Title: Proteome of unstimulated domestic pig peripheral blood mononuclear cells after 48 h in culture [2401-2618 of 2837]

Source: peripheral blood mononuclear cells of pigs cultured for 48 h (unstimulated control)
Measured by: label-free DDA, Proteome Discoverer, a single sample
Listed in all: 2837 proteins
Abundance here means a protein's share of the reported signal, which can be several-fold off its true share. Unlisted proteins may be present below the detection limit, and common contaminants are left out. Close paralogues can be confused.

STUB1 STUB1 HGNC Symbol | 7.8 ppm
ATP1B3 ATP1B3 HumanOrth | 7.8 ppm
GGA3 GGA3 HGNC Symbol | 7.8 ppm
NACC1 NACC1 HGNC Symbol | 7.8 ppm
C12orf43 C12orf43 HGNC Symbol | 7.7 ppm
HMGB3 HMGB3 HumanOrth | 7.7 ppm
SLC2A1 SLC2A1 HumanOrth | 7.7 ppm
VAC14 VAC14 HumanOrth | 7.7 ppm
CDK5RAP3 CDK5RAP3 HGNC Symbol | 7.7 ppm
CTCF CTCF HumanOrth | 7.7 ppm
COQ3 COQ3 HumanOrth | 7.6 ppm
MAK16 MAK16 HGNC Symbol | 7.6 ppm
USP34 USP34 HGNC Symbol | 7.6 ppm
TYMS TYMS HGNC Symbol | 7.6 ppm
YTHDF2 YTHDF2 HGNC Symbol | 7.6 ppm
HMSD HMSD HGNC Symbol | 7.6 ppm
THAP11 | 7.6 ppm
USP9Y USP9Y HGNC Symbol | 7.6 ppm
TXN2 TXN2 HGNC Symbol | 7.6 ppm
POLR1C POLR1C HGNC Symbol | 7.6 ppm
NUDCD3 NUDCD3 HGNC Symbol | 7.5 ppm
UTP11 UTP11 m-curated | 7.5 ppm
SDHC | 7.5 ppm
PLA2G4A PLA2G4A HGNC Symbol | 7.5 ppm
NRDC NRDC m-curated | 7.5 ppm
RANGRF RANGRF HGNC Symbol | 7.4 ppm
RPS6KA5 RPS6KA5 HumanOrth | 7.4 ppm
PPME1 PPME1 HGNC Symbol | 7.4 ppm
SETD3 SETD3 HGNC Symbol | 7.3 ppm
SEC11C SEC11C HGNC Symbol | 7.3 ppm
PPP1R18 PPP1R18 HGNC Symbol | 7.3 ppm
GATAD2A GATAD2A HGNC Symbol | 7.3 ppm
SCAMP3 SCAMP3 HGNC Symbol | 7.2 ppm
CAMK4 CAMK4 HGNC Symbol | 7.2 ppm
CMBL CMBL HGNC Symbol | 7.2 ppm
CNOT6L CNOT6L HGNC Symbol | 7.2 ppm
CUTA CUTA HGNC Symbol | 7.2 ppm
BOLA1 BOLA1 HGNC Symbol | 7.1 ppm
PNISR PNISR HumanOrth | 7.1 ppm
RAB4B RAB4B HumanOrth | 7 ppm
GABPB1 GABPB1 HGNC Symbol | 7 ppm
PCID2 PCID2 HGNC Symbol | 7 ppm
IRF2BPL IRF2BPL HGNC Symbol | 7 ppm
SYAP1 SYAP1 HGNC Symbol | 7 ppm
SEC24A SEC24A HGNC Symbol | 7 ppm
PHF6 PHF6 HumanOrth | 7 ppm
METTL16 METTL16 HumanOrth | 6.9 ppm
JAGN1 JAGN1 HGNC Symbol | 6.9 ppm
MTHFD2 MTHFD2 HGNC Symbol | 6.9 ppm
DHRS1 DHRS1 HGNC Symbol | 6.9 ppm
AAMP AAMP HumanOrth | 6.9 ppm
RANBP9 RANBP9 HGNC Symbol | 6.9 ppm
UBE4A UBE4A HGNC Symbol | 6.8 ppm
OXSR1 OXSR1 HGNC Symbol | 6.8 ppm
AP3D1 AP3D1 HumanOrth | 6.8 ppm
CTC-435M10.3 CTC-435M10.3 HumanOrth | 6.8 ppm
ADNP | 6.8 ppm
CDK5 | 6.8 ppm
ARID4A ARID4A HGNC Symbol | 6.8 ppm
WDR75 WDR75 HGNC Symbol | 6.7 ppm
CCDC90B CCDC90B HGNC Symbol | 6.7 ppm
CUL2 CUL2 HGNC Symbol | 6.7 ppm
AP2S1 AP2S1 HGNC Symbol | 6.7 ppm
DHX38 DHX38 HumanOrth | 6.7 ppm
ADAR ADAR HGNC Symbol | 6.7 ppm
EEFSEC EEFSEC HumanOrth | 6.6 ppm
COMMD10 COMMD10 HGNC Symbol | 6.6 ppm
DDT DDT HGNC Symbol | 6.6 ppm
MEPCE MEPCE HumanOrth | 6.6 ppm
ATAD1 ATAD1 HGNC Symbol | 6.6 ppm
UBASH3B | 6.6 ppm
CCDC47 CCDC47 HGNC Symbol | 6.6 ppm
DUS2 DUS2 HGNC Symbol | 6.5 ppm
SLC35F6 SLC35F6 HGNC Symbol | 6.5 ppm
ZC3H4 ZC3H4 HGNC Symbol | 6.5 ppm
PRRC2A PRRC2A HGNC Symbol | 6.5 ppm
AARS2 AARS2 HGNC Symbol | 6.5 ppm
CRYZL1 | 6.5 ppm
EHD4 EHD4 HGNC Symbol | 6.5 ppm
GNL1 | 6.5 ppm
RFXAP RFXAP HGNC Symbol | 6.5 ppm
SLA-6 | 6.4 ppm
ITSN2 ITSN2 HGNC Symbol | 6.4 ppm
ESF1 ESF1 HGNC Symbol | 6.4 ppm
LRRC59 LRRC59 HumanOrth | 6.4 ppm
TBCE TBCE HGNC Symbol | 6.3 ppm
PIK3R4 PIK3R4 HumanOrth | 6.3 ppm
TBL3 TBL3 HGNC Symbol | 6.3 ppm
UBR7 UBR7 HumanOrth | 6.3 ppm
SRA1 SRA1 HGNC Symbol | 6.3 ppm
PPP3CB PPP3CB HGNC Symbol | 6.3 ppm
PBK PBK HGNC Symbol | 6.3 ppm
PPIG PPIG HGNC Symbol | 6.3 ppm
BLOC1S1 BLOC1S1 HumanOrth | 6.3 ppm
PHC2 PHC2 HGNC Symbol | 6.2 ppm
CCDC93 CCDC93 HGNC Symbol | 6.2 ppm
MCMBP MCMBP HGNC Symbol | 6.2 ppm
UBE2E1 UBE2E1 HGNC Symbol | 6.2 ppm
NUDCD2 NUDCD2 HGNC Symbol | 6.2 ppm
ROCK2 | 6.2 ppm
IREB2 IREB2 HumanOrth | 6.2 ppm
GTF3C3 GTF3C3 HGNC Symbol | 6.1 ppm
ISG20 ISG20 HGNC Symbol | 6.1 ppm
RHOC RHOC HGNC Symbol | 6.1 ppm
GALE GALE HGNC Symbol | 6.1 ppm
CLPTM1 CLPTM1 HGNC Symbol | 6.1 ppm
SCD | 6.1 ppm
ASPA | 6.1 ppm
DDRGK1 DDRGK1 HGNC Symbol | 6 ppm
ADPGK ADPGK HGNC Symbol | 6 ppm
RCOR1 RCOR1 HGNC Symbol | 6 ppm
KPNA2 KPNA2 HGNC Symbol | 6 ppm
COQ6 COQ6 HGNC Symbol | 6 ppm
NUP188 NUP188 HumanOrth | 6 ppm
SYTL3 SYTL3 HGNC Symbol | 6 ppm
ACSL4 | 5.9 ppm
HDDC2 HDDC2 HGNC Symbol | 5.9 ppm
DTD2 DTD2 m-curated | 5.9 ppm
TRAPPC4 TRAPPC4 HGNC Symbol | 5.9 ppm
NUP205 NUP205 HumanOrth | 5.9 ppm
MAPKAPK3 | 5.9 ppm
NME3 NME3 HGNC Symbol | 5.8 ppm
EIF4G3 EIF4G3 HumanOrth | 5.8 ppm
CWC15 CWC15 HGNC Symbol | 5.8 ppm
DTX3L DTX3L HGNC Symbol | 5.8 ppm
CHD1L CHD1L HGNC Symbol | 5.8 ppm
ECHDC1 ECHDC1 HumanOrth | 5.8 ppm
LSM14A | 5.8 ppm
SFXN3 SFXN3 HGNC Symbol | 5.7 ppm
GCLM GCLM HGNC Symbol | 5.7 ppm
PELP1 PELP1 HumanOrth | 5.7 ppm
ARID1A ARID1A HGNC Symbol | 5.7 ppm
PDDC1 PDDC1 HGNC Symbol | 5.7 ppm
DNAJC11 DNAJC11 HGNC Symbol | 5.7 ppm
CCDC97 CCDC97 HumanOrth | 5.7 ppm
PPP4R1 PPP4R1 HumanOrth | 5.7 ppm
EMG1 EMG1 HGNC Symbol | 5.6 ppm
SRP14 SRP14 HumanOrth | 5.6 ppm
NCAPD2 NCAPD2 HGNC Symbol | 5.5 ppm
GNPDA2 GNPDA2 HGNC Symbol | 5.5 ppm
HN1L | 5.5 ppm
PPP2R5D | 5.5 ppm
CD163L1 CD163L1 HumanOrth | 5.5 ppm
ISCU ISCU HumanOrth | 5.5 ppm
NUDT9 NUDT9 HGNC Symbol | 5.5 ppm
RFC5 RFC5 HGNC Symbol | 5.5 ppm
RPL7L1 Large ribosomal subunit protein uL30 | 5.5 ppm
RFC1 RFC1 HumanOrth | 5.4 ppm
UBR5 UBR5 m-curated | 5.4 ppm
DDX27 DDX27 HumanOrth | 5.4 ppm
DPP4 Dipeptidyl peptidase 4 | 5.4 ppm
PRKAA1 | 5.4 ppm
UTP15 UTP15 HGNC Symbol | 5.3 ppm
STAT2 Signal transducer and activator of transcription 2 | 5.3 ppm
VPS11 VPS11 HGNC Symbol | 5.3 ppm
ZNF622 ZNF622 HGNC Symbol | 5.3 ppm
NCAPH NCAPH HumanOrth | 5.3 ppm
NOL11 NOL11 HumanOrth | 5.3 ppm
EIPR1 EIPR1 m-curated | 5.2 ppm
ORMDL2 ORMDL2 HGNC Symbol | 5.2 ppm
BRD3 BRD3 HGNC Symbol | 5.2 ppm
P4HA1 | 5.2 ppm
PXK PXK HGNC Symbol | 5.2 ppm
TMEM106B TMEM106B HGNC Symbol | 5.2 ppm
WNK1 WNK1 HGNC Symbol | 5.2 ppm
PAG1 PAG1 HGNC Symbol | 5.2 ppm
AASDHPPT AASDHPPT HGNC Symbol | 5.2 ppm
USP47 USP47 HumanOrth | 5.1 ppm
TMCO1 | 5.1 ppm
GTPBP1 GTPBP1 HGNC Symbol | 5.1 ppm
FTL | 5.1 ppm
STX11 STX11 HGNC Symbol | 5 ppm
AGAP2 AGAP2 HGNC Symbol | 5 ppm
GSK3A | 5 ppm
GIGYF2 GIGYF2 HumanOrth | 5 ppm
GOLGA2 GOLGA2 HumanOrth | 5 ppm
MAP1S MAP1S HGNC Symbol | 5 ppm
EIF2B5 EIF2B5 HGNC Symbol | 4.9 ppm
RBM7 RBM7 HumanOrth | 4.9 ppm
FAM120B FAM120B HumanOrth | 4.9 ppm
VPS37B VPS37B HGNC Symbol | 4.9 ppm
FRYL FRYL HumanOrth | 4.9 ppm
PUM3 PUM3 m-curated | 4.9 ppm
VCPIP1 VCPIP1 HumanOrth | 4.9 ppm
LPCAT1 LPCAT1 HGNC Symbol | 4.8 ppm
USP3 USP3 HGNC Symbol | 4.8 ppm
ZBTB7A ZBTB7A HGNC Symbol | 4.8 ppm
POLDIP2 POLDIP2 HGNC Symbol | 4.8 ppm
LSM5 LSM5 HGNC Symbol | 4.7 ppm
MAD2L1 MAD2L1 HGNC Symbol | 4.7 ppm
CHAF1A CHAF1A HGNC Symbol | 4.7 ppm
AGPAT5 | 4.7 ppm
TBL1XR1 TBL1XR1 HGNC Symbol | 4.7 ppm
PDPK1 PDPK1 HumanOrth | 4.7 ppm
RSF1 RSF1 HGNC Symbol | 4.7 ppm
TM9SF4 TM9SF4 HGNC Symbol | 4.7 ppm
SCAF4 SCAF4 HGNC Symbol | 4.6 ppm
CPSF3L CPSF3L HGNC Symbol | 4.6 ppm
COMMD1 COMMD1 HGNC Symbol | 4.6 ppm
POLD3 POLD3 HumanOrth | 4.6 ppm
GTPBP10 GTPBP10 HGNC Symbol | 4.5 ppm
MCFD2 MCFD2 HGNC Symbol | 4.5 ppm
DPP9 DPP9 HGNC Symbol | 4.5 ppm
RPP38 RPP38 HGNC Symbol | 4.5 ppm
TUBB3 TUBB3 HumanOrth | 4.5 ppm
SSSCA1 SSSCA1 HumanOrth | 4.5 ppm
INTS5 INTS5 HGNC Symbol | 4.4 ppm
AGO1 AGO1 HGNC Symbol | 4.4 ppm
BZW2 BZW2 HGNC Symbol | 4.4 ppm
HSPA2 HSPA2 HGNC Symbol | 4.4 ppm
TGFB1 | 4.4 ppm
RABGEF1 RABGEF1 HumanOrth | 4.3 ppm
FUBP1 | 4.3 ppm
NOL6 NOL6 HGNC Symbol | 4.3 ppm
FAM3C FAM3C HGNC Symbol | 4.3 ppm
WDR70 WDR70 HGNC Symbol | 4.3 ppm
UBXN6 UBXN6 HGNC Symbol | 4.3 ppm
SNAPIN SNAPIN HGNC Symbol | 4.2 ppm